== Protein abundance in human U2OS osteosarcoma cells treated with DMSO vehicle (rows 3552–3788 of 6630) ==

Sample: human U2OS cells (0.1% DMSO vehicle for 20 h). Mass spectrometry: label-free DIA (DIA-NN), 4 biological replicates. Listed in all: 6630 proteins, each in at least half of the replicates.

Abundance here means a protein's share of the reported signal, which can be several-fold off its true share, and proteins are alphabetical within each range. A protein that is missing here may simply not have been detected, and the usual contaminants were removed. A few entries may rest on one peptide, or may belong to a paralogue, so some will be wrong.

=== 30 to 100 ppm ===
Aladin (AAAS); Adhesion G protein-coupled receptor L2 (ADGRL2); Protein ELYS (AHCTF1); Mitochondrial 10-formyltetrahydrofolate dehydrogenase (ALDH1L2); Succinate-semialdehyde dehydrogenase, mitochondrial (ALDH5A1); Ankyrin repeat and KH domain-containing protein 1 (ANKHD1); AP-3 complex subunit mu-1 (AP3M1); MICOS complex subunit MIC26 (APOO); Rho GTPase-activating protein 31 (ARHGAP31); Rho guanine nucleotide exchange factor 7 (ARHGEF7); ADP-ribosylation factor-like protein 1 (ARL1); Serine-protein kinase ATM (ATM); V-type proton ATPase subunit F (ATP6V1F); Bcl-2-like protein 13 (BCL2L13); Protein bicaudal D homolog 1 (BICD1); Bridge-like lipid transfer protein family member 3A (BLTP3A); Bromodomain-containing protein 3 (BRD3); Protein Njmu-R1 (C17orf75); Caspase-8 (CASP8); Coiled-coil domain-containing protein 102A (CCDC102A); Mitochondrial potassium channel (CCDC51); Cyclin-K (CCNK); Centrosomal protein of 131 kDa (CEP131); Centrosomal protein of 170 kDa protein B (CEP170B); Centrosomal protein of 44 kDa (CEP44); Charged multivesicular body protein 2b (CHMP2B).
Cytoskeleton-associated protein 2-like (CKAP2L); Creatine kinase B-type (CKB); C-type lectin domain family 11 member A (CLEC11A); Ceroid-lipofuscinosis neuronal protein 6 (CLN6); Claspin (CLSPN); CCR4-NOT transcription complex subunit 2 (CNOT2); COMM domain-containing protein 3 (COMMD3); Capping protein-inhibiting regulator of actin dynamics (CRACD); Protein cereblon (CRBN); Cytoplasmic tRNA 2-thiolation protein 1 (CTU1); CUE domain-containing protein 1 (CUEDC1); Spliceosome-associated protein CWC27 homolog (CWC27); Uncharacterized protein CXorf38 (CXorf38); Cytoplasmic FMR1-interacting protein 2 (CYFIP2); Dystroglycan 1 (DAG1); Lariat debranching enzyme (DBR1); Dephospho-CoA kinase domain-containing protein (DCAKD); ATP-dependent RNA helicase DDX54 (DDX54); Pre-mRNA-splicing factor ATP-dependent RNA helicase PRP16 (DHX38); Distal membrane-arm assembly complex protein 2 (DMAC2); DnaJ homolog subfamily A member 3, mitochondrial (DNAJA3); DnaJ homolog subfamily C member 5 (DNAJC5); Dynamin-2 (DNM2); Dipeptidyl peptidase 2 (DPP7); Elongation factor-like GTPase 1 (EFL1); ER membrane protein complex subunit 10 (EMC10).
Mammalian ependymin-related protein 1 (EPDR1); Epidermal growth factor receptor substrate 15 (EPS15); GTPase Era, mitochondrial (ERAL1); Exostosin-2 (EXT2); 40-kDa huntingtin-associated protein (F8A1); Protein FAM210A (FAM210A); Ferrochelatase, mitochondrial (FECH); Fos-related antigen 2 (FOSL2); FAD-dependent oxidoreductase domain-containing protein 1 (FOXRED1); FAD-dependent oxidoreductase domain-containing protein 2 (FOXRED2); Protein furry homolog-like (FRYL); Frataxin, mitochondrial (FXN); Galactose-1-phosphate uridylyltransferase (GALT); Growth arrest-specific protein 6 (GAS6); ADP-ribosylation factor-binding protein GGA1 (GGA1); Geranylgeranyl pyrophosphate synthase (GGPS1); Glomulin (GLMN); GDP-mannose 4,6 dehydratase (GMDS); Guanine nucleotide-binding protein G(o) subunit alpha (GNAO1); Bifunctional UDP-N-acetylglucosamine 2-epimerase/N-acetylmannosamine kinase (GNE); Nucleolar GTP-binding protein 2 (GNL2); Golgi SNAP receptor complex member 1 (GOSR1); Alanine aminotransferase 2 (GPT2); Transcription initiation factor IIA subunit 1 (GTF2A1); General transcription factor IIE subunit 1 (GTF2E1); General transcription factor 3C polypeptide 4 (GTF3C4).
Huntingtin (HTT); Intraflagellar transport protein 27 homolog (IFT27); Immortalization up-regulated protein (IMUP); Pre-mRNA-splicing factor ISY1 homolog (ISY1); Integral membrane protein 2B (ITM2B); Transcription factor JunB (JUNB); Junction plakoglobin (JUP); KN motif and ankyrin repeat domain-containing protein 2 (KANK2); Kelch-like ECH-associated protein 1 (KEAP1); Lysine-rich nucleolar protein 1 (KNOP1); Small kinetochore-associated protein (KNSTRN); Laminin subunit beta-2 (LAMB2); Endoplasmic reticulum junction formation protein lunapark (LNPK); Lysophosphatidylcholine acyltransferase 1 (LPCAT1); U6 snRNA-associated Sm-like protein LSm1 (LSM1); Microtubule-associated protein 2 (MAP2); MAP kinase-activated protein kinase 2 (MAPKAPK2); Methylcrotonoyl-CoA carboxylase subunit alpha, mitochondrial (MCCC1); Magnesium-dependent phosphatase 1 (MDP1); Mediator of RNA polymerase II transcription subunit 18 (MED18); Mediator of RNA polymerase II transcription subunit 25 (MED25); Maternal embryonic leucine zipper kinase (MELK); Lysosomal dipeptide transporter MFSD1 (MFSD1); MICAL-like protein 2 (MICALL2); Myeloid leukemia factor 2 (MLF2); ER membrane protein complex subunit 5 (MMGT1).
Protein MON2 homolog (MON2); Mitochondrial pyruvate carrier 2 (MPC2); Large ribosomal subunit protein uL30m (MRPL30); Large ribosomal subunit protein mL48 (MRPL48); Small ribosomal subunit protein uS14m (MRPS14); RNA-binding protein Musashi homolog 2 (MSI2); Methylsterol monooxygenase 1 (MSMO1); Cytochrome c oxidase subunit 3 (MT-CO3); Translation initiation factor IF-2, mitochondrial (MTIF2); Myotubularin-related protein 9 (MTMR9); Multivesicular body subunit 12A (MVB12A); Mevalonate kinase (MVK); NEDD4-binding protein 1 (N4BP1); N-alpha-acetyltransferase 35, NatC auxiliary subunit (NAA35); Condensin-2 complex subunit D3 (NCAPD3); Nuclear cap-binding protein subunit 3 (NCBP3); SH2/SH3 adapter protein NCK1 (NCK1); NADH dehydrogenase [ubiquinone] 1 alpha subcomplex subunit 11 (NDUFA11); NADH dehydrogenase [ubiquinone] 1 alpha subcomplex subunit 3 (NDUFA3); NADH dehydrogenase [ubiquinone] 1 beta subcomplex subunit 1 (NDUFB1); NADH dehydrogenase [ubiquinone] flavoprotein 3, mitochondrial (NDUFV3); Neuroguidin (NGDN); MKI67 FHA domain-interacting nucleolar phosphoprotein (NIFK); 60S ribosome subunit biogenesis protein NIP7 homolog (NIP7); Nucleolar protein 11 (NOL11); Nucleolar protein 6 (NOL6).
Nucleolar protein 16 (NOP16); NPC intracellular cholesterol transporter 1 (NPC1); Ribosome biogenesis protein NSA2 homolog (NSA2); 5'(3')-deoxyribonucleotidase, cytosolic type (NT5C); 5'-nucleotidase domain-containing protein 3 (NT5DC3); OTU domain-containing protein 4 (OTUD4); Endoplasmic reticulum protein SC65 (P3H4); Protein PALS1 (PALS1); Peroxisomal membrane protein PEX16 (PEX16); PHD finger protein 6 (PHF6); Phosphatidylinositol 3-kinase regulatory subunit alpha (PIK3R1); Pleckstrin homology domain-containing family G member 3 (PLEKHG3); Phospholipid phosphatase 2 (PLPP2); Polyamine-modulated factor 1 (PMF1); Protein O-glucosyltransferase 2 (POGLUT2); DNA-directed RNA polymerase I subunit RPA43 (POLR1F); DNA-directed RNA polymerases I, II, and III subunit RPABC4 (POLR2K); DNA-directed RNA polymerase III subunit RPC3 (POLR3C); Ribonuclease P protein subunit p20 (POP7); Periphilin-1 (PPHLN1); Serine/threonine-protein phosphatase 6 catalytic subunit (PPP6C); Serine/threonine-protein phosphatase 6 regulatory subunit 1 (PPP6R1); Protein kinase C iota type (PRKCI); Endothelial protein C receptor (PROCR); Proteasome subunit beta type-10 (PSMB10); 26S proteasome non-ATPase regulatory subunit 10 (PSMD10).
6-pyruvoyl tetrahydrobiopterin synthase (PTS); Ras-related protein Rab-24 (RAB24); Ras-related protein Rab-8B (RAB8B); Prenylated Rab acceptor protein 1 (RABAC1); Ras-related protein Ral-B (RALB); Ran-binding protein 6 (RANBP6); RNA exonuclease 4 (REXO4); Raftlin (RFTN1); Mitochondrial Rho GTPase 2 (RHOT2); Regulator of microtubule dynamics protein 3 (RMDN3); RNA-binding protein RO60 (RO60); Ribosomal RNA processing protein 1 homolog A (RRP1); RNA 3'-terminal phosphate cyclase (RTCA); RUN and FYVE domain-containing protein 1 (RUFY1); Retinoic acid receptor RXR-beta (RXRB); Protein SCAF11 (SCAF11); 45 kDa calcium-binding protein (SDF4); Sentrin-specific protease 3 (SENP3); Serpin B5 (SERPINB5); Long-chain fatty acid transport protein 1 (SLC27A1); Sodium-coupled neutral amino acid transporter 7 (SLC38A7); Sphingomyelin phosphodiesterase 4 (SMPD4); Sorting nexin-27 (SNX27); Sorting nexin-8 (SNX8); Sterol O-acyltransferase 1 (SOAT1); Spermatogenesis-associated serine-rich protein 2 (SPATS2).
Signal peptidase complex subunit 1 (SPCS1); Mitochondrial inner membrane m-AAA protease component paraplegin (SPG7); Sperm microtubule associated protein 2-like (SPMAP2L); Proto-oncogene tyrosine-protein kinase Src (SRC); Signal transducer and activator of transcription 2 (STAT2); Syntaxin-16 (STX16); Syntaxin-3 (STX3); Syntaxin-4 (STX4); Suppressor of fused homolog (SUFU); Transcription elongation factor SPT6 (SUPT6H); Surfeit locus protein 1 (SURF1); Polycomb protein SUZ12 (SUZ12); Small VCP/p97-interacting protein (SVIP); E3 ubiquitin-protein ligase synoviolin (SYVN1); Antigen peptide transporter 1 (TAP1); Threonine--tRNA ligase, mitochondrial (TARS2); Protein TASOR (TASOR); TBC1 domain family member 17 (TBC1D17); F-box-like/WD repeat-containing protein TBL1XR1 (TBL1XR1); TRPM8 channel-associated factor 1 (TCAF1); Transcriptional enhancer factor TEF-1 (TEAD1); Telomeric repeat-binding factor 2 (TERF2); Testis-expressed protein 30 (TEX30); Dimethyladenosine transferase 1, mitochondrial (TFB1M); Transforming growth factor beta-1 proprotein (TGFB1); Trans-Golgi network integral membrane protein 2 (TGOLN2).
THO complex subunit 7 (THOC7); Transmembrane 9 superfamily member 1 (TM9SF1); Transmembrane protein 256 (TMEM256); Transmembrane protein 50A (TMEM50A); Mechanosensitive cation channel TMEM63B (TMEM63B); Transmembrane protein 70, mitochondrial (TMEM70); Protein O-mannosyl-transferase TMTC3 (TMTC3); Mitochondrial import receptor subunit TOM5 homolog (TOMM5); Torsin-1A (TOR1A); EKC/KEOPS complex subunit TP53RK (TP53RK); Thiopurine S-methyltransferase (TPMT); EKC/KEOPS complex subunit TPRKB (TPRKB); Tripartite motif-containing protein 26 (TRIM26); Triple functional domain protein (TRIO); TELO2-interacting protein 1 homolog (TTI1); E3 ubiquitin-protein ligase UBR2 (UBR2); Ubiquitin carboxyl-terminal hydrolase isozyme L5 (UCHL5); Nucleolar pre-ribosomal-associated protein 1 (URB1); Ubiquitin carboxyl-terminal hydrolase 42 (USP42); U3 small nucleolar RNA-associated protein 15 homolog (UTP15); U3 small nucleolar RNA-associated protein 25 homolog (UTP25); Vacuolar protein sorting-associated protein 16 homolog (VPS16); Syndetin (VPS50); WW domain-containing adapter protein with coiled-coil (WAC); Protein YIF1B (YIF1B); Protein YIPF6 (YIPF6).
Zinc finger CCCH-type antiviral protein 1-like (ZC3HAV1L); Zinc finger protein 281 (ZNF281); Box C/D snoRNA protein 1 (ZNHIT6).